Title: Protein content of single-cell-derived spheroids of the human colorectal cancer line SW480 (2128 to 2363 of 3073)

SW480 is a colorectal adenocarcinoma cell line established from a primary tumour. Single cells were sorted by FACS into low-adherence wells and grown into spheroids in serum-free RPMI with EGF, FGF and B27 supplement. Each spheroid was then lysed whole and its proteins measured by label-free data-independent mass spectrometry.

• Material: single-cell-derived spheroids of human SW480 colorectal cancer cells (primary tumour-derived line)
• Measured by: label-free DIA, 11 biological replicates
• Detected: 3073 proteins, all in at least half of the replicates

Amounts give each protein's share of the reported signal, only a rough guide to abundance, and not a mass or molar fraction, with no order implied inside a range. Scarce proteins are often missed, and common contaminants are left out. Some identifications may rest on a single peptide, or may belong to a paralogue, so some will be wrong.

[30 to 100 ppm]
Acetyl-CoA carboxylase 1 (ACACA) [Q13085]; Rabankyrin-5 (ANKFY1) [Q9P2R3]; Coiled-coil and C2 domain-containing protein 1A (CC2D1A) [Q6P1N0]; Cytoskeleton-associated protein 4 (CKAP4) [Q07065]; CCHC-type zinc finger nucleic acid binding protein (CNBP) [P62633]; CCR4-NOT transcription complex subunit 9 (CNOT9) [Q92600]; COP9 signalosome complex subunit 7a (COPS7A) [Q9UBW8]; Deoxyribose-phosphate aldolase (DERA) [Q9Y315]; ATP-dependent RNA helicase DHX30 (DHX30) [Q7L2E3]; Disks large homolog 1 (DLG1) [Q12959]; Disks large homolog 3 (DLG3) [Q92796]; 5-hydroxymethyl-dUMP N-hydrolase (DNPH1) [O43598]; Deoxyhypusine hydroxylase (DOHH) [Q9BU89]; Zinc phosphodiesterase ELAC protein 2 (ELAC2) [Q9BQ52].
Fanconi anemia group I protein (FANCI) [Q9NVI1]; Glutamine amidotransferase-like class 1 domain-containing protein 1 (GATD1) [Q8NB37]; Gem-associated protein 6 (GEMIN6) [Q8WXD5]; Glutaminase kidney isoform, mitochondrial (GLS) [O94925]; Glutaminase liver isoform, mitochondrial (GLS2) [Q9UI32]; Guanine nucleotide-binding protein G(s) subunit alpha isoforms short (GNAS) [P63092]; Holocytochrome c-type synthase (HCCS) [P53701]; Heat shock-related 70 kDa protein 2 (HSPA2) [P54652]; Integrator complex subunit 2 (INTS2) [Q9H0H0]; Kelch-like ECH-associated protein 1 (KEAP1) [Q14145]; LanC-like protein 2 (LANCL2) [Q9NS86]; 7SK snRNA methylphosphate capping enzyme (MEPCE) [Q7L2J0]; Small ribosomal subunit protein uS10m (MRPS10) [P82664]; Mesothelin (MSLN) [Q13421].
Nuclear receptor coactivator 5 (NCOA5) [Q9HCD5]; NADH dehydrogenase [ubiquinone] 1 beta subcomplex subunit 3 (NDUFB3) [O43676]; Proteasome assembly chaperone 2 (PSMG2) [Q969U7]; Small ribosomal subunit protein mS39 (PTCD3) [Q96EY7]; Queuine tRNA-ribosyltransferase accessory subunit 2 (QTRT2) [Q9H974]; Transportin-3 (TNPO3) [Q9Y5L0]; DNA topoisomerase 2-beta (TOP2B) [Q02880]; Thioredoxin domain-containing protein 9 (TXNDC9) [O14530]; (E3-independent) E2 ubiquitin-conjugating enzyme (UBE2O) [Q9C0C9].

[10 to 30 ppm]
Mth938 domain-containing protein (AAMDC) [Q9H7C9]; Alanyl-tRNA editing protein Aarsd1 (AARSD1) [Q9BTE6]; Palmitoyl-protein thioesterase ABHD10, mitochondrial (ABHD10) [Q9NUJ1]; Acyl-coenzyme A thioesterase 9, mitochondrial (ACOT9) [Q9Y305]; Acetyl-coenzyme A synthetase, cytoplasmic (ACSS2) [Q9NR19]; S-adenosylhomocysteine hydrolase-like protein 1 (AHCYL1) [O43865]; Annexin A6 (ANXA6) [P08133]; AP-3 complex subunit delta-1 (AP3D1) [O14617]; RNA helicase aquarius (AQR) [O60306]; ADP-ribosylation factor GTPase-activating protein 1 (ARFGAP1) [Q8N6T3]; ADP-ribosylation factor-like protein 6-interacting protein 1 (ARL6IP1) [Q15041]; Beta-arrestin-1 (ARRB1) [P49407]; Atlastin-2 (ATL2) [Q8NHH9]; Endoplasmic reticulum transmembrane helix translocase (ATP13A1) [Q9HD20]; Biliverdin reductase A (BLVRA) [P53004]; Flavin reductase (NADPH) (BLVRB) [P30043]; BMP-2-inducible protein kinase (BMP2K) [Q9NSY1]; Golgi-resident adenosine 3',5'-bisphosphate 3'-phosphatase (BPNT2) [Q9NX62]; C2 domain-containing protein 5 (C2CD5) [Q86YS7]; UPF0598 protein C8orf82 (C8orf82) [Q6P1X6]; Calcium/calmodulin-dependent protein kinase type II subunit delta (CAMK2D) [Q13557]; Coiled-coil domain-containing protein 12 (CCDC12) [Q8WUD4]; Coiled-coil domain-containing protein 50 (CCDC50) [Q8IVM0].
Parafibromin (CDC73) [Q6P1J9]; CUB domain-containing protein 1 (CDCP1) [Q9H5V8]; CUGBP Elav-like family member 1 (CELF1) [Q92879]; CCR4-NOT transcription complex subunit 2 (CNOT2) [Q9NZN8]; Cytochrome c oxidase assembly factor 7 (COA7) [Q96BR5]; Coilin (COIL) [P38432]; Coronin-1A (CORO1A) [P31146]; Crooked neck-like protein 1 (CRNKL1) [Q9BZJ0]; Cullin-4B (CUL4B) [Q13620]; Lariat debranching enzyme (DBR1) [Q9UK59]; Deoxycytidine kinase (DCK) [P27707]; D-dopachrome decarboxylase (DDT) [P30046]; Probable ATP-dependent RNA helicase DHX40 (DHX40) [Q8IX18]; Dynein light chain Tctex-type 1 (DYNLT1) [P63172]; Probable rRNA-processing protein EBP2 (EBNA1BP2) [Q99848]; Enhancer of mRNA-decapping protein 3 (EDC3) [Q96F86]; Elongator complex protein 1 (ELP1) [O95163]; Echinoderm microtubule-associated protein-like 4 (EML4) [Q9HC35]; Beta-enolase (ENO3) [P13929]; Mammalian ependymin-related protein 1 (EPDR1) [Q9UM22]; Ephrin type-A receptor 2 (EPHA2) [P29317]; Epidermal growth factor receptor kinase substrate 8-like protein 3 (EPS8L3) [Q8TE67]; General transcription and DNA repair factor IIH helicase subunit XPD (ERCC2) [P18074].
Extended synaptotagmin-2 (ESYT2) [A0FGR8]; Exosome complex component RRP4 (EXOSC2) [Q13868]; Oxaloacetate tautomerase FAHD2A, mitochondrial (FAHD2A) [Q96GK7]; Peptidyl-prolyl cis-trans isomerase FKBP5 (FKBP5) [Q13451]; Galactokinase (GALK1) [P51570]; N-acetylgalactosaminyltransferase 7 (GALNT7) [Q86SF2]; Glutamate--cysteine ligase regulatory subunit (GCLM) [P48507]; Golgi to ER traffic protein 4 homolog (GET4) [Q7L5D6]; Guanine nucleotide-binding protein G(I)/G(S)/G(O) subunit gamma-5 (GNG5) [P63218]; Golgin subfamily A member 7 (GOLGA7) [Q7Z5G4]; Golgin subfamily B member 1 (GOLGB1) [Q14789]; Golgi phosphoprotein 3 (GOLPH3) [Q9H4A6]; GTP-binding protein 4 (GTPBP4) [Q9BZE4]; Histone H1.0 (H1-0) [P07305]; Hepatocyte growth factor-regulated tyrosine kinase substrate (HGS) [O14964]; Protein Hikeshi (HIKESHI) [Q53FT3]; Heterogeneous nuclear ribonucleoprotein L-like (HNRNPLL) [Q8WVV9]; Heat shock 70 kDa protein 14 (HSPA14) [Q0VDF9]; Protein HTATIP2 (HTATIP2) [Q9BUP3]; Iron-responsive element-binding protein 2 (IREB2) [P48200]; Immunity-related GTPase family Q protein (IRGQ) [Q8WZA9]; Kinesin-like protein KIF15 (KIF15) [Q9NS87]; Kinesin light chain 2 (KLC2) [Q9H0B6].
Endoribonuclease LACTB2 (LACTB2) [Q53H82]; RNA polymerase-associated protein LEO1 (LEO1) [Q8WVC0]; Lysosomal acid lipase/cholesteryl ester hydrolase (LIPA) [P38571]; Leucyl-cystinyl aminopeptidase (LNPEP) [Q9UIQ6]; Putative RNA-binding protein Luc7-like 1 (LUC7L) [Q9NQ29]; Protein MAK16 homolog (MAK16) [Q9BXY0]; Ensconsin (MAP7) [Q14244]; Muscleblind-like protein 1 (MBNL1) [Q9NR56]; MOB-like protein phocein (MOB4) [Q9Y3A3]; Large ribosomal subunit protein uL1m (MRPL1) [Q9BYD6]; Large ribosomal subunit protein mL41 (MRPL41) [Q8IXM3]; Large ribosomal subunit protein mL55 (MRPL55) [Q7Z7F7]; Large ribosomal subunit protein mL62 (MRPL58) [Q14197]; Unconventional myosin-VI (MYO6) [Q9UM54]; Myoferlin (MYOF) [Q9NZM1]; Neurochondrin (NCDN) [Q9UBB6]; Nck-associated protein 1 (NCKAP1) [Q9Y2A7]; NADH dehydrogenase [ubiquinone] 1 alpha subcomplex subunit 12 (NDUFA12) [Q9UI09]; NADH dehydrogenase [ubiquinone] 1 subunit C2 (NDUFC2) [O95298]; Negative elongation factor C/D (NELFCD) [Q8IXH7]; Neudesin (NENF) [Q9UMX5]; MKI67 FHA domain-interacting nucleolar phosphoprotein (NIFK) [Q9BYG3]; Nucleolar complex protein 4 homolog (NOC4L) [Q9BVI4].
BOS complex subunit NOMO3 (NOMO3/NOMO2) [P69849]; Nucleolar protein 16 (NOP16) [Q9Y3C1]; Nucleolar protein 9 (NOP9) [Q86U38]; Palmitoleoyl-protein carboxylesterase NOTUM (NOTUM) [Q6P988]; NPC intracellular cholesterol transporter 1 (NPC1) [O15118]; NudC domain-containing protein 1 (NUDCD1) [Q96RS6]; Diphosphoinositol polyphosphate phosphohydrolase 1 (NUDT3) [O95989]; FMR1-interacting protein NUFIP2 (NUFIP2) [Q7Z417]; Nuclear pore complex protein Nup160 (NUP160) [Q12769]; Nuclear RNA export factor 1 (NXF1) [Q9UBU9]; Prolyl 3-hydroxylase OGFOD1 (OGFOD1) [Q8N543]; Oxysterol-binding protein-related protein 9 (OSBPL9) [Q96SU4]; Ubiquitin thioesterase otulin (OTULIN) [Q96BN8]; Paladin (PALD1) [Q9ULE6]; Mitochondrial import inner membrane translocase subunit TIM16 (PAM16) [Q9Y3D7]; InaD-like protein (PATJ) [Q8NI35]; Prenylcysteine oxidase 1 (PCYOX1) [Q9UHG3]; Programmed cell death protein 10 (PDCD10) [Q9BUL8]; Phosducin-like protein 3 (PDCL3) [Q9H2J4]; PDZ and LIM domain protein 1 (PDLIM1) [O00151]; Proline-, glutamic acid- and leucine-rich protein 1 (PELP1) [Q8IZL8]; Phosphoacetylglucosamine mutase (PGM3) [O95394]; PHD finger-like domain-containing protein 5A (PHF5A) [Q7RTV0].
14 kDa phosphohistidine phosphatase (PHPT1) [Q9NRX4]; 1-phosphatidylinositol 4,5-bisphosphate phosphodiesterase gamma-1 (PLCG1) [P19174]; Pleiotropic regulator 1 (PLRG1) [O43660]; Xaa-Arg dipeptidase (PM20D2) [Q8IYS1]; Pinin (PNN) [Q9H307]; DNA polymerase alpha catalytic subunit (POLA1) [P09884]; DNA polymerase delta subunit 2 (POLD2) [P49005]; Calcineurin subunit B type 1 (PPP3R1) [P63098]; Serine/threonine-protein phosphatase 6 catalytic subunit (PPP6C) [O00743]; U4/U6 small nuclear ribonucleoprotein Prp3 (PRPF3) [O43395]; Proteasome subunit beta type-8 (PSMB8) [P28062]; 26S proteasome non-ATPase regulatory subunit 10 (PSMD10) [O75832]; Proteasome assembly chaperone 3 (PSMG3) [Q9BT73]; Pentatricopeptide repeat-containing protein 1, mitochondrial (PTCD1) [O75127]; Prostaglandin E synthase 2 (PTGES2) [Q9H7Z7]; Tyrosine-protein phosphatase non-receptor type 6 (PTPN6) [P29350]; Periodic tryptophan protein 1 homolog (PWP1) [Q13610]; Periodic tryptophan protein 2 homolog (PWP2) [Q15269]; Queuosine 5'-phosphate N-glycosylase/hydrolase (QNG1) [Q5T6V5]; Nicotinate-nucleotide pyrophosphorylase [carboxylating] (QPRT) [Q15274]; Ras-related protein Rab-5A (RAB5A) [P20339]; Ribonucleoprotein PTB-binding 1 (RAVER1) [Q8IY67]; RNA-binding protein 12B (RBM12B) [Q8IXT5].
RNA-binding protein 26 (RBM26) [Q5T8P6]; RNA-binding protein 28 (RBM28) [Q9NW13]; Transcription factor p65 (RELA) [Q04206]; Replication factor C subunit 5 (RFC5) [P40937]; Regulator of microtubule dynamics protein 1 (RMDN1) [Q96DB5]; Rho-associated protein kinase 2 (ROCK2) [O75116]; Large ribosomal subunit protein uL29 (RPL35) [P42766]; Ribonucleoside-diphosphate reductase subunit M2 (RRM2) [P31350]; Ribosomal RNA processing protein 1 homolog A (RRP1) [P56182]; SAP30-binding protein (SAP30BP) [Q9UHR5]; Specifically androgen-regulated gene protein (SARG) [Q9BW04]; Secernin-1 (SCRN1) [Q12765]; Protein transport protein Sec23A (SEC23A) [Q15436]; SEC23-interacting protein (SEC23IP) [Q9Y6Y8]; Sideroflexin-3 (SFXN3) [Q9BWM7]; Endophilin-B1 (SH3GLB1) [Q9Y371]; Solute carrier family 12 member 7 (SLC12A7) [Q9Y666]; Tricarboxylate transport protein, mitochondrial (SLC25A1) [P53007]; Electrogenic aspartate/glutamate antiporter SLC25A12, mitochondrial (SLC25A12) [O75746]; Mitochondrial glutamate carrier 2 (SLC25A18/SLC25A22) [Q9H1K4]; SAFB-like transcription modulator (SLTM) [Q9NWH9]; SWI/SNF-related matrix-associated actin-dependent regulator of chromatin subfamily D member 2 (SMARCD2) [Q92925]; Structural maintenance of chromosomes flexible hinge domain-containing protein 1 (SMCHD1) [A6NHR9].
U1 small nuclear ribonucleoprotein C (SNRPC) [P09234]; Sorting nexin-4 (SNX4) [O95219]; Sorting nexin-5 (SNX5) [Q9Y5X3]; Sortilin-related receptor (SORL1) [Q92673]; Sequestosome-1 (SQSTM1) [Q13501]; STING ER exit protein (STEEP1) [Q9H5V9]; Serine/threonine-protein kinase 4 (STK4) [Q13043]; Striatin (STRN) [O43815]; Dolichyl-diphosphooligosaccharide--protein glycosyltransferase subunit STT3B (STT3B) [Q8TCJ2]; Transcription elongation factor SPT5 (SUPT5H) [O00267]; Transforming acidic coiled-coil-containing protein 1 (TACC1) [O75410]; Transforming acidic coiled-coil-containing protein 3 (TACC3) [Q9Y6A5]; Translational activator of cytochrome c oxidase 1 (TACO1) [Q9BSH4]; TBC1 domain family member 15 (TBC1D15) [Q8TC07]; Dimethyladenosine transferase 2, mitochondrial (TFB2M) [Q9H5Q4]; Alpha-globin transcription factor CP2 (TFCP2) [Q12800]; Transforming growth factor-beta-induced protein ig-h3 (TGFBI) [Q15582]; THUMP domain-containing protein 1 (THUMPD1) [Q9NXG2]; Fructose-2,6-bisphosphatase TIGAR (TIGAR) [Q9NQ88]; Mitochondrial import inner membrane translocase subunit Tim10 (TIMM10) [P62072]; Transmembrane 9 superfamily member 2 (TM9SF2) [Q99805]; Mitochondrial import receptor subunit TOM7 homolog (TOMM7) [Q9P0U1]; Pre-rRNA-processing protein TSR1 homolog (TSR1) [Q2NL82].
Gamma-tubulin complex component 2 (TUBGCP2) [Q9BSJ2]; U2 snRNP-associated SURP motif-containing protein (U2SURP) [O15042]; NEDD8-activating enzyme E1 catalytic subunit (UBA3) [Q8TBC4]; Ubiquitin-like modifier-activating enzyme 5 (UBA5) [Q9GZZ9]; Ubiquitin-conjugating enzyme E2 G2 (UBE2G2) [P60604]; Ubiquitin-like domain-containing CTD phosphatase 1 (UBLCP1) [Q8WVY7]; Nucleolar transcription factor 1 (UBTF) [P17480]; Ubiquitin carboxyl-terminal hydrolase 15 (USP15) [Q9Y4E8]; Ubiquitin carboxyl-terminal hydrolase 47 (USP47) [Q96K76]; Actin-binding protein WASF2 (WASF2) [Q9Y6W5]; WASH complex subunit 2A (WASHC2A) [Q641Q2]; WD repeat-containing protein 26 (WDR26) [Q9H7D7]; WD repeat-containing protein 5 (WDR5) [P61964]; Exportin-5 (XPO5) [Q9HAV4]; Zinc finger CCHC domain-containing protein 3 (ZCCHC3) [Q9NUD5].